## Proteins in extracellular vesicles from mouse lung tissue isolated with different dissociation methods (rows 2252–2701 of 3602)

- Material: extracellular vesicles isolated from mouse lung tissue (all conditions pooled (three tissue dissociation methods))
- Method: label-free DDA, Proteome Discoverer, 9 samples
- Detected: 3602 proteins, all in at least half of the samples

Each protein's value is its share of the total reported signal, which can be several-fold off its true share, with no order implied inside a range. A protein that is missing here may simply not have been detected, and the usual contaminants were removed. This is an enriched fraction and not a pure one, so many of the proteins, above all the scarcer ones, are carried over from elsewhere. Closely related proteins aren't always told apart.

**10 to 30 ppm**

| gene | protein |
| --- | --- |
| Aak1 | AP2-associated protein kinase 1 |
| Aarsd1 | Alanyl-tRNA editing protein Aarsd1 |
| Abca5 | Cholesterol transporter ABCA5 |
| Abca8b | ABC-type organic anion transporter ABCA8B |
| Abcb6 | ATP-binding cassette sub-family B member 6 |
| Abhd14b | Putative protein-lysine deacylase ABHD14B |
| Abhd17b | Alpha/beta hydrolase domain-containing protein 17B |
| Abr | Active breakpoint cluster region-related protein |
| Acad9 | Complex I assembly factor ACAD9, mitochondrial |
| Acsm1 | Acyl-coenzyme A synthetase ACSM1, mitochondrial |
| Acvrl1 | Activin receptor type-1-like |
| Afdn | Afadin |
| Aifm1 | Apoptosis-inducing factor 1, mitochondrial |
| Ak1 | Adenylate kinase isoenzyme 1 |
| Akap9 | A-kinase anchor protein 9 |
| Akr1b7 | Aldo-keto reductase family 1 member B7 |
| Akr1c13 | Aldo-keto reductase family 1 member C13 |
| Akr1c18 | Aldo-keto reductase family 1 member C18 |
| Aldh3a1 | Aldehyde dehydrogenase, dimeric NADP-preferring |
| Alg12 | Dol-P-Man:Man(7)GlcNAc(2)-PP-Dol alpha-1,6-mannosyltransferase |
| Alg9 | Alpha-1,2-mannosyltransferase ALG9 |
| Alox12 | Polyunsaturated fatty acid lipoxygenase ALOX12 |
| Alox5 | Polyunsaturated fatty acid 5-lipoxygenase |
| Alox5ap | Arachidonate 5-lipoxygenase-activating protein |
| Amfr | E3 ubiquitin-protein ligase AMFR |
| Anapc1 | Anaphase-promoting complex subunit 1 |
| Anapc2 | Anaphase-promoting complex subunit 2 |
| Antxr2 | Anthrax toxin receptor 2 |
| Api5 | Apoptosis inhibitor 5 |
| Apoa4 | Apolipoprotein A-IV |
| Aprt | Adenine phosphoribosyltransferase |
| Araf | Serine/threonine-protein kinase A-Raf |
| Arhgap35 | Rho GTPase-activating protein 35 |
| Arhgap45 | Rho GTPase-activating protein 45 |
| Arhgdib | Rho GDP-dissociation inhibitor 2 |
| Arhgef10 | Rho guanine nucleotide exchange factor 10 |
| Arhgef12 | Rho guanine nucleotide exchange factor 12 |
| Arhgef6 | Rho guanine nucleotide exchange factor 6 |
| Arid1a | AT-rich interactive domain-containing protein 1A |
| Armc10 | Armadillo repeat-containing protein 10 |
| Armc8 | Armadillo repeat-containing protein 8 |
| Atg3 | Ubiquitin-like-conjugating enzyme ATG3 |
| Atg9a | Autophagy-related protein 9A |
| Atp11c | Phospholipid-transporting ATPase 11C |
| Atp5pd | ATP synthase peripheral stalk subunit d, mitochondrial |
| Atp6ap2 | Renin receptor |
| Atp6v0a2 | V-type proton ATPase 116 kDa subunit a 2 |
| Atp6v1c2 | V-type proton ATPase subunit C 2 |
| Atrn | Attractin |
| B3galt6 | Beta-1,3-galactosyltransferase 6 |
| Bag2 | BAG family molecular chaperone regulator 2 |
| Bin1 | Myc box-dependent-interacting protein 1 |
| Bles03 | UPF0696 protein C11orf68 homolog |
| Blvrb | Flavin reductase (NADPH) |
| C1galt1c1 | C1GALT1-specific chaperone 1 |
| C1qtnf7 | Complement C1q tumor necrosis factor-related protein 7 |
| Cant1 | Soluble calcium-activated nucleotidase 1 |
| Caprin1 | Caprin-1 |
| Casp8 | Caspase-8 |
| Ccn1 | CCN family member 1 |
| Ccny | Cyclin-Y |
| Ccz1 | Vacuolar fusion protein CCZ1 homolog |
| Cdcp1 | CUB domain-containing protein 1 |
| Cdk5rap3 | CDK5 regulatory subunit-associated protein 3 |
| Cers6 | Ceramide synthase 6 |
| Ces1e | Carboxylesterase 1E |
| Cfap57 | Cilia- and flagella-associated protein 57 |
| Chd5 | Chromodomain-helicase-DNA-binding protein 5 |
| Chil4 | Chitinase-like protein 4 |
| Chmp3 | Charged multivesicular body protein 3 |
| Chordc1 | Cysteine and histidine-rich domain-containing protein 1 |
| Clcn3 | H(+)/Cl(-) exchange transporter 3 |
| Clcn5 | H(+)/Cl(-) exchange transporter 5 |
| Clec10a | C-type lectin domain family 10 member A |
| Cmbl | Carboxymethylenebutenolidase homolog |
| Cmtr1 | Cap-specific mRNA (nucleoside-2'-O-)-methyltransferase 1 |
| Cog7 | Conserved oligomeric Golgi complex subunit 7 |
| Col3a1 | Collagen alpha-1(III) chain |
| Commd1 | COMM domain-containing protein 1 |
| Commd2 | COMM domain-containing protein 2 |
| Crnkl1 | Crooked neck-like protein 1 |
| Csnk1g1 | Casein kinase I isoform gamma-1 |
| Ctcf | Transcriptional repressor CTCF |
| Ctdsp1 | Carboxy-terminal domain RNA polymerase II polypeptide A small phosphatase 1 |
| Ctps2 | CTP synthase 2 |
| Ctsa | Lysosomal protective protein |
| Cul1 | Cullin-1 |
| Cycs | Cytochrome c, somatic |
| Cygb | Cytoglobin |
| Cyp4f3 | Cytochrome P450 4F3 |
| Cyth2 | Cytohesin-2 |
| Dab2 | Disabled homolog 2 |
| Dab2ip | Disabled homolog 2-interacting protein |
| Ddx46 | Probable ATP-dependent RNA helicase DDX46 |
| Decr1 | 2,4-dienoyl-CoA reductase [(3E)-enoyl-CoA-producing], mitochondrial |
| Dennd4c | DENN domain-containing protein 4C |
| Dhrs1 | Dehydrogenase/reductase SDR family member 1 |
| Dhrs13 | Dehydrogenase/reductase SDR family member 13 |
| Dhrs3 | Short-chain dehydrogenase/reductase 3 |
| Dnaja4 | DnaJ homolog subfamily A member 4 |
| Dnajc10 | DnaJ homolog subfamily C member 10 |
| Dnajc7 | DnaJ homolog subfamily C member 7 |
| Dnm3 | Dynamin-3 |
| Dock2 | Dedicator of cytokinesis protein 2 |
| Drg2 | Developmentally-regulated GTP-binding protein 2 |
| Dus3l | tRNA-dihydrouridine(47) synthase [NAD(P)(+)]-like |
| Dync2h1 | Cytoplasmic dynein 2 heavy chain 1 |
| Dysf | Dysferlin |
| Ecm1 | Extracellular matrix protein 1 |
| Ednra | Endothelin-1 receptor |
| Eef1b | Elongation factor 1-beta |
| Ehd3 | EH domain-containing protein 3 |
| Eif2s2 | Eukaryotic translation initiation factor 2 subunit 2 |
| Eif4g2 | Eukaryotic translation initiation factor 4 gamma 2 |
| Elapor2 | Endosome/lysosome-associated apoptosis and autophagy regulator family member 2 |
| Elmo3 | Engulfment and cell motility protein 3 |
| Emc4 | ER membrane protein complex subunit 4 |
| Epb41l1 | Band 4.1-like protein 1 |
| Ephx2 | Bifunctional epoxide hydrolase 2 |
| Epm2aip1 | EPM2A-interacting protein 1 |
| Eps15 | Epidermal growth factor receptor substrate 15 |
| Erc1 | ELKS/Rab6-interacting/CAST family member 1 |
| Etnk1 | Ethanolamine kinase 1 |
| Exoc7 | Exocyst complex component 7 |
| Exosc2 | Exosome complex component RRP4 |
| Extl2 | Exostosin-like 2 |
| Extl3 | Exostosin-like 3 |
| F5 | Coagulation factor V |
| Fah | Fumarylacetoacetase |
| Fbxo6 | F-box only protein 6 |
| Fdps | Farnesyl pyrophosphate synthase |
| Fis1 | Mitochondrial fission 1 protein |
| Fkbp10 | Peptidyl-prolyl cis-trans isomerase FKBP10 |
| Fkbp15 | FK506-binding protein 15 |
| Fkbp1a | Peptidyl-prolyl cis-trans isomerase FKBP1A |
| Fkbp5 | Peptidyl-prolyl cis-trans isomerase FKBP5 |
| Fkbp7 | Peptidyl-prolyl cis-trans isomerase FKBP7 |
| Fmnl2 | Formin-like protein 2 |
| Fnbp1 | Formin-binding protein 1 |
| Fuca2 | Plasma alpha-L-fucosidase |
| Fut11 | GDP-fucose protein O-fucosyltransferase 4 |
| Fzd7 | Frizzled-7 |
| G3bp2 | Ras GTPase-activating protein-binding protein 2 |
| Gak | Cyclin-G-associated kinase |
| Galc | Galactocerebrosidase |
| Galnt18 | Polypeptide N-acetylgalactosaminyltransferase 18 |
| Gba2 | Non-lysosomal glucosylceramidase |
| Gfod2 | Glucose-fructose oxidoreductase domain-containing protein 2 |
| Ggps1 | Geranylgeranyl pyrophosphate synthase |
| Glmn | Glomulin |
| Gmfg | Glia maturation factor gamma |
| Gmppa | Mannose-1-phosphate guanylyltransferase regulatory subunit alpha |
| Gna12 | Guanine nucleotide-binding protein subunit alpha-12 |
| Gng7 | Guanine nucleotide-binding protein G(I)/G(S)/G(O) subunit gamma-7 |
| Gnpat | Dihydroxyacetone phosphate acyltransferase |
| Golga3 | Golgin subfamily A member 3 |
| Golm2 | Protein GOLM2 |
| Golph3 | Golgi phosphoprotein 3 |
| Gphn | Gephyrin |
| Gpr107 | Protein GPR107 |
| Grk6 | G protein-coupled receptor kinase 6 |
| Gsk3a | Glycogen synthase kinase-3 alpha |
| Gstm4 | Glutathione S-transferase Mu 4 |
| Gstm5 | Glutathione S-transferase Mu 5 |
| Gtf2i | General transcription factor II-I |
| Gtpbp4 | GTP-binding protein 4 |
| H2-DMb1 | Class II histocompatibility antigen, M beta 1 chain |
| H2-Eb1 | H-2 class II histocompatibility antigen, I-A beta chain |
| Hacd2 | Very-long-chain (3R)-3-hydroxyacyl-CoA dehydratase 2 |
| Heg1 | Protein HEG homolog 1 |
| Hexa | Beta-hexosaminidase subunit alpha |
| Hfe | Hereditary hemochromatosis protein homolog |
| Hgs | Hepatocyte growth factor-regulated tyrosine kinase substrate |
| Hhatl | Protein-cysteine N-palmitoyltransferase HHAT-like protein |
| Hint3 | Adenosine 5'-monophosphoramidase HINT3 |
| Hip1 | Huntingtin-interacting protein 1 |
| Hist1h2af | Histone H2A type 1-F |
| Hnrnpc | Heterogeneous nuclear ribonucleoproteins C1/C2 |
| Hprt1 | Hypoxanthine-guanine phosphoribosyltransferase |
| Hrg | Histidine-rich glycoprotein |
| Hspa12a | Heat shock 70 kDa protein 12A |
| Hyal2 | Hyaluronidase-2 |
| Idi1 | Isopentenyl-diphosphate Delta-isomerase 1 |
| Igfbp6 | Insulin-like growth factor-binding protein 6 |
| Iigp1 | Interferon-inducible GTPase 1 |
| Ilf2 | Interleukin enhancer-binding factor 2 |
| Impdh1 | Inosine-5'-monophosphate dehydrogenase 1 |
| Inppl1 | Phosphatidylinositol 3,4,5-trisphosphate 5-phosphatase 2 |
| Ipo11 | Importin-11 |
| Ipo9 | Importin-9 |
| Iqgap2 | Ras GTPase-activating-like protein IQGAP2 |
| Itpr2 | Inositol 1,4,5-trisphosphate-gated calcium channel ITPR2 |
| Kank3 | KN motif and ankyrin repeat domain-containing protein 3 |
| Kctd10 | BTB/POZ domain-containing adapter for CUL3-mediated RhoA degradation protein 3 |
| Kctd12 | BTB/POZ domain-containing protein KCTD12 |
| Kdr | Vascular endothelial growth factor receptor 2 |
| Kif16b | Kinesin-like protein KIF16B |
| Lamtor2 | Ragulator complex protein LAMTOR2 |
| Lancl1 | Glutathione S-transferase LANCL1 |
| Larp1 | La-related protein 1 |
| Lbp | Lipopolysaccharide-binding protein |
| Lemd2 | LEM domain-containing protein 2 |
| Lepr | Leptin receptor |
| Letmd1 | LETM1 domain-containing protein 1 |
| Lgals9 | Galectin-9 |
| Lgi3 | Leucine-rich repeat LGI family member 3 |
| Lims2 | LIM and senescent cell antigen-like-containing domain protein 2 |
| Lmbrd2 | G-protein coupled receptor-associated protein LMBRD2 |
| Lmcd1 | LIM and cysteine-rich domains protein 1 |
| Lmnb1 | Lamin-B1 |
| Lmtk2 | Serine/threonine-protein kinase LMTK2 |
| Lrat | Lecithin retinol acyltransferase |
| Lrp5 | Low-density lipoprotein receptor-related protein 5 |
| Lrpprc | Leucine-rich PPR motif-containing protein, mitochondrial |
| Lrrc47 | Leucine-rich repeat-containing protein 47 |
| Lrrc8d | Volume-regulated anion channel subunit LRRC8D |
| Lrrk2 | Leucine-rich repeat serine/threonine-protein kinase 2 |
| Lsm4 | U6 snRNA-associated Sm-like protein LSm4 |
| Lsm6 | U6 snRNA-associated Sm-like protein LSm6 |
| Ltbp2 | Latent-transforming growth factor beta-binding protein 2 |
| Ltf | Lactotransferrin |
| Macrod1 | ADP-ribose glycohydrolase MACROD1 |
| Man1a1 | Mannosyl-oligosaccharide 1,2-alpha-mannosidase IA |
| Manba | Beta-mannosidase |
| Map2k2 | Dual specificity mitogen-activated protein kinase kinase 2 |
| Map2k3 | Dual specificity mitogen-activated protein kinase kinase 3 |
| Map4 | Microtubule-associated protein 4 |
| Mapk14 | Mitogen-activated protein kinase 14 |
| Mark2 | Serine/threonine-protein kinase MARK2 |
| Mbl2 | Mannose-binding protein C |
| Mbnl1 | Muscleblind-like protein 1 |
| Mcm5 | DNA replication licensing factor MCM5 |
| Mid1ip1 | Mid1-interacting protein 1 |
| Mink1 | Misshapen-like kinase 1 |
| Mlf1 | Myeloid leukemia factor 1 |
| Mob4 | MOB-like protein phocein |
| Msln | Mesothelin |
| Mta2 | Metastasis-associated protein MTA2 |
| Mthfr | Methylenetetrahydrofolate reductase (NADPH) |
| Mtrex | Exosome RNA helicase MTR4 |
| Mtx2 | Metaxin-2 |
| Mug1 | Murinoglobulin-1 |
| Mycbp | c-Myc-binding protein |
| Myg1 | MYG1 exonuclease |
| Myorg | Myogenesis-regulating glycosidase |
| Naa50 | N-alpha-acetyltransferase 50 |
| Nagpa | N-acetylglucosamine-1-phosphodiester alpha-N-acetylglucosaminidase |
| Nampt | Nicotinamide phosphoribosyltransferase |
| Ndrg1 | Protein NDRG1 |
| Ndufa12 | NADH dehydrogenase [ubiquinone] 1 alpha subcomplex subunit 12 |
| Ndufa9 | NADH dehydrogenase [ubiquinone] 1 alpha subcomplex subunit 9, mitochondrial |
| Ndufb6 | NADH dehydrogenase [ubiquinone] 1 beta subcomplex subunit 6 |
| Ndufs7 | NADH dehydrogenase [ubiquinone] iron-sulfur protein 7, mitochondrial |
| Nedd9 | Enhancer of filamentation 1 |
| Nemf | Ribosome quality control complex subunit NEMF |
| Nfkb1 | Nuclear factor NF-kappa-B p105 subunit |
| Nisch | Nischarin |
| Nit1 | Deaminated glutathione amidase |
| Nme1 | Nucleoside diphosphate kinase A |
| Nmt2 | Glycylpeptide N-tetradecanoyltransferase 2 |
| Nol3 | Nucleolar protein 3 |
| Nrdc | Nardilysin |
| Nrf1 | Nuclear respiratory factor 1 |
| Nt5c3a | Cytosolic 5'-nucleotidase 3A |
| Nub1 | NEDD8 ultimate buster 1 |
| Nudt2 | Bis(5'-nucleosyl)-tetraphosphatase [asymmetrical] |
| Nudt21 | Cleavage and polyadenylation specificity factor subunit 5 |
| Nup133 | Nuclear pore complex protein Nup133 |
| Nup93 | Nuclear pore complex protein Nup93 |
| Odr4 | Protein odr-4 homolog |
| Ogfod3 | 2-oxoglutarate and iron-dependent oxygenase domain-containing protein 3 |
| Ogfr | Opioid growth factor receptor |
| Olfml3 | Olfactomedin-like protein 3 |
| Osbpl3 | Oxysterol-binding protein-related protein 3 |
| Oxsr1 | Serine/threonine-protein kinase OSR1 |
| P01878 | Ig alpha chain C region |
| Pacc1 | Proton-activated chloride channel |
| Pafah1b2 | Platelet-activating factor acetylhydrolase IB subunit alpha2 |
| Pak2 | Serine/threonine-protein kinase PAK 2 |
| Pals2 | Protein PALS2 |
| Pam | Peptidyl-glycine alpha-amidating monooxygenase |
| Paox | Peroxisomal N(1)-acetyl-spermine/spermidine oxidase |
| Papss2 | Bifunctional 3'-phosphoadenosine 5'-phosphosulfate synthase 2 |
| Pbxip1 | Pre-B-cell leukemia transcription factor-interacting protein 1 |
| Pcid2 | PCI domain-containing protein 2 |
| Pcna | Proliferating cell nuclear antigen |
| Pdpr | Pyruvate dehydrogenase phosphatase regulatory subunit, mitochondrial |
| Pgls | 6-phosphogluconolactonase |
| Pgm2 | Phosphopentomutase |
| Phf24 | PHD finger protein 24 |
| Phlda3 | Pleckstrin homology-like domain family A member 3 |
| Pi4k2b | Phosphatidylinositol 4-kinase type 2-beta |
| Pid1 | PTB-containing, cubilin and LRP1-interacting protein |
| Piezo1 | Piezo-type mechanosensitive ion channel component 1 |
| Pigr | Polymeric immunoglobulin receptor |
| Pik3ca | Phosphatidylinositol 4,5-bisphosphate 3-kinase catalytic subunit alpha isoform |
| Pik3cb | Phosphatidylinositol 4,5-bisphosphate 3-kinase catalytic subunit beta isoform |
| Pip4k2b | Phosphatidylinositol 5-phosphate 4-kinase type-2 beta |
| Plek | Pleckstrin |
| Plekhf2 | Pleckstrin homology domain-containing family F member 2 |
| Plod1 | Procollagen-lysine,2-oxoglutarate 5-dioxygenase 1 |
| Plxnb1 | Plexin-B1 |
| Pnpt1 | Polyribonucleotide nucleotidyltransferase 1, mitochondrial |
| Polr2c | DNA-directed RNA polymerase II subunit RPB3 |
| Ppih | Peptidyl-prolyl cis-trans isomerase H |
| Ppm1a | Protein phosphatase 1A |
| Ppp1cc | Serine/threonine-protein phosphatase PP1-gamma catalytic subunit |
| Ppp1r21 | Protein phosphatase 1 regulatory subunit 21 |
| Ppp2r1b | Serine/threonine-protein phosphatase 2A 65 kDa regulatory subunit A beta isoform |
| Ppp2r5c | Serine/threonine-protein phosphatase 2A 56 kDa regulatory subunit gamma isoform |
| Ppp4r1 | Serine/threonine-protein phosphatase 4 regulatory subunit 1 |
| Ppp6r3 | Serine/threonine-protein phosphatase 6 regulatory subunit 3 |
| Prcp | Lysosomal Pro-X carboxypeptidase |
| Prkab1 | 5'-AMP-activated protein kinase subunit beta-1 |
| Prkcb | Protein kinase C beta type |
| Prkg2 | cGMP-dependent protein kinase 2 |
| Prmt5 | Protein arginine N-methyltransferase 5 |
| Psmd4 | 26S proteasome non-ATPase regulatory subunit 4 |
| Ptges2 | Prostaglandin E synthase 2 |
| Ptgr3 | Prostaglandin reductase-3 |
| Ptpn1 | Tyrosine-protein phosphatase non-receptor type 1 |
| Pxdn | Peroxidasin homolog |
| Pxmp2 | Peroxisomal membrane protein 2 |
| Q8C5K5 | Uncharacterized protein CXorf38 homolog |
| Qki | KH domain-containing RNA-binding protein QKI |
| Qpctl | Glutaminyl-peptide cyclotransferase-like protein |
| Rabl3 | Rab-like protein 3 |
| Rad23b | UV excision repair protein RAD23 homolog B |
| Ranbp2 | E3 SUMO-protein ligase RanBP2 |
| Rbsn | Rabenosyn-5 |
| Reck | Reversion-inducing cysteine-rich protein with Kazal motifs |
| Retnlg | Resistin-like gamma |
| Rhbdf1 | Inactive rhomboid protein 1 |
| Ripk1 | Receptor-interacting serine/threonine-protein kinase 1 |
| Rnase4 | Ribonuclease 4 |
| Rnf31 | E3 ubiquitin-protein ligase RNF31 |
| Rnps1 | RNA-binding protein with serine-rich domain 1 |
| Rpl35 | Large ribosomal subunit protein uL29 |
| Rpl38 | Large ribosomal subunit protein eL38 |
| Rps10 | Small ribosomal subunit protein eS10 |
| Rps19 | Small ribosomal subunit protein eS19 |
| Rraga | Ras-related GTP-binding protein A |
| Rragc | Ras-related GTP-binding protein C |
| Rsph1 | Radial spoke head 1 homolog |
| RTRAF | RNA transcription, translation and transport factor protein |
| S100a11 | Protein S100-A11 |
| S100a16 | Protein S100-A16 |
| S100a9 | Protein S100-A9 |
| Scgb3a2 | Secretoglobin family 3A member 2 |
| Scnn1a | Epithelial sodium channel subunit alpha |
| Scrn2 | Secernin-2 |
| Sec23b | Protein transport protein Sec23B |
| Seh1l | Nucleoporin SEH1 |
| Serping1 | Plasma protease C1 inhibitor |
| Set | Protein SET |
| Sfxn1 | Sideroflexin-1 |
| Sh3glb1 | Endophilin-B1 |
| Sigmar1 | Sigma non-opioid intracellular receptor 1 |
| Sil1 | Nucleotide exchange factor SIL1 |
| Slc12a7 | Solute carrier family 12 member 7 |
| Slc15a2 | Solute carrier family 15 member 2 |
| Slc15a4 | Solute carrier family 15 member 4 |
| Slc25a1 | Tricarboxylate transport protein, mitochondrial |
| Slc25a10 | Mitochondrial dicarboxylate carrier |
| Slc25a12 | Electrogenic aspartate/glutamate antiporter SLC25A12, mitochondrial |
| Slc30a1 | Proton-coupled zinc antiporter SLC30A1 |
| Slc33a1 | Acetyl-coenzyme A transporter 1 |
| Slc35a1 | CMP-sialic acid transporter |
| Slc38a10 | Solute carrier family 38 member 10 |
| Slc7a10 | Asc-type amino acid transporter 1 |
| Smarca4 | SWI/SNF-related matrix-associated actin-dependent regulator of chromatin subfamily A member 4 |
| Smarcd2 | SWI/SNF-related matrix-associated actin-dependent regulator of chromatin subfamily D member 2 |
| Snrpd2 | Small nuclear ribonucleoprotein Sm D2 |
| Snta1 | Alpha-1-syntrophin |
| Snx27 | Sorting nexin-27 |
| Sod2 | Superoxide dismutase [Mn], mitochondrial |
| Sorbs3 | Vinexin |
| Sparcl1 | SPARC-like protein 1 |
| Spint2 | Kunitz-type protease inhibitor 2 |
| Sppl2a | Signal peptide peptidase-like 2A |
| Spryd7 | SPRY domain-containing protein 7 |
| Sqstm1 | Sequestosome-1 |
| St3gal6 | Type 2 lactosamine alpha-2,3-sialyltransferase |
| St6galnac2 | Alpha-N-acetylgalactosaminide alpha-2,6-sialyltransferase 2 |
| Stag2 | Cohesin subunit SA-2 |
| Stk3 | Serine/threonine-protein kinase 3 |
| Stk4 | Serine/threonine-protein kinase 4 |
| Strip1 | Striatin-interacting protein 1 |
| Strn | Striatin |
| Strn4 | Striatin-4 |
| Sult1a1 | Sulfotransferase 1A1 |
| Supt5h | Transcription elongation factor SPT5 |
| Swap70 | Switch-associated protein 70 |
| Tbc1d13 | TBC1 domain family member 13 |
| Tbc1d17 | TBC1 domain family member 17 |
| Tbc1d8b | TBC1 domain family member 8B |
| Tbcel | Tubulin-specific chaperone cofactor E-like protein |
| Tgfbrap1 | Transforming growth factor-beta receptor-associated protein 1 |
| Tlr3 | Toll-like receptor 3 |
| Tmcc3 | Transmembrane and coiled-coil domain protein 3 |
| Tmem147 | BOS complex subunit TMEM147 |
| Tmem165 | Putative divalent cation/proton antiporter TMEM165 |
| Tmem168 | Transmembrane protein 168 |
| Tmem231 | Transmembrane protein 231 |
| Tmem260 | Protein O-mannosyl-transferase TMEM260 |
| Tmem62 | Transmembrane protein 62 |
| Tmem67 | Meckelin |
| Tmtc3 | Protein O-mannosyl-transferase TMTC3 |
| Tnpo2 | Transportin-2 |
| Tollip | Toll-interacting protein |
| Tom1 | Target of Myb1 membrane trafficking protein |
| Tom1l2 | TOM1-like protein 2 |
| Top2b | DNA topoisomerase 2-beta |
| Tor1a | Torsin-1A |
| Trappc1 | Trafficking protein particle complex subunit 1 |
| Trim25 | E3 ubiquitin/ISG15 ligase TRIM25 |
| Tspan2 | Tetraspanin-2 |
| Ttc7b | Tetratricopeptide repeat protein 7B |
| Ttyh2 | Protein tweety homolog 2 |
| Tusc3 | Dolichyl-diphosphooligosaccharide--protein glycosyltransferase subunit TUSC3 |
| Txndc15 | Thioredoxin domain-containing protein 15 |
| U2surp | U2 snRNP-associated SURP motif-containing protein |
| Uba3 | NEDD8-activating enzyme E1 catalytic subunit |
| Uba5 | Ubiquitin-like modifier-activating enzyme 5 |
| Ube2f | NEDD8-conjugating enzyme UBE2F |
| Ubl5 | Ubiquitin-like protein 5 |
| Ubr2 | E3 ubiquitin-protein ligase UBR2 |
| Ubxn6 | UBX domain-containing protein 6 |
| Ufl1 | E3 UFM1-protein ligase 1 |
| Ugdh | UDP-glucose 6-dehydrogenase |
| Uqcr10 | Cytochrome b-c1 complex subunit 9 |
| Uqcrb | Cytochrome b-c1 complex subunit 7 |
| Uvrag | UV radiation resistance-associated protein |
| Vcpip1 | Deubiquitinating protein VCPIP1 |
| Vps11 | Vacuolar protein sorting-associated protein 11 homolog |
| Vsig10 | V-set and immunoglobulin domain-containing protein 10 |
| Vti1b | Vesicle transport through interaction with t-SNAREs homolog 1B |
| Wdr35 | WD repeat-containing protein 35 |
| Wdr91 | WD repeat-containing protein 91 |
| Wfdc2 | WAP four-disulfide core domain protein 2 |
| Wipi1 | WD repeat domain phosphoinositide-interacting protein 1 |
| Wnk1 | Serine/threonine-protein kinase WNK1 |
| Xpot | Exportin-T |
| Xxylt1 | Xyloside xylosyltransferase 1 |
| Yipf1 | Protein YIPF1 |
| Zdhhc13 | Palmitoyltransferase ZDHHC13 |
| Zer1 | Protein zer-1 homolog |
| Zfyve21 | Zinc finger FYVE domain-containing protein 21 |
| Zyg11b | Protein zyg-11 homolog B |
| Zyx | Zyxin |